## CELE_F17A9.4 NADH:flavin oxidoreductase/NADH oxidase N-terminal domain-containing protein in Caenorhabditis elegans [O16214]

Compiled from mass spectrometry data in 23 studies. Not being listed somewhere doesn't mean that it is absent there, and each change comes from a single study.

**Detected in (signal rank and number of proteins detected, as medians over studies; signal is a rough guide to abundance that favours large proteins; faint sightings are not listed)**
young adult	#890 of 4900 (3 studies, 660 to 1100)
whole animal	#970 of 4700 (4 studies, 660 to 1600)
larva	#820 of 3300 (1 study)
whole body	#1400 of 4900 (6 studies, 800 to 3100)
gonad	#1000 of 2500 (1 study)
whole organism	#1400 of 4100 (6 studies, 930 to 1600)
adult worm	#1400 of 2100 (1 study)

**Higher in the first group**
L3 larvae (exiting dauer) vs dauer larvae [whole daf-2(e1370) mutant Caenorhabditis elegans larvae]: 21× (n=3)

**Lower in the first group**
adult day 10 vs adult day 1 [single whole adult Caenorhabditis elegans worms]: 2.4× (n=10)
adult day 10 vs adult day 5 [single whole adult Caenorhabditis elegans worms]: 1.5× (n=10)
added Hsp16.2 vs no added chaperone [insoluble fraction of lysate from non-synchronized hsp-17 deletion Caenorhabditis elegans heated at 37 °C]: 2.1× (n=4)
day 15 vs day 1 of adulthood, wild type [whole adult C. elegans worms]: 2× (n=4)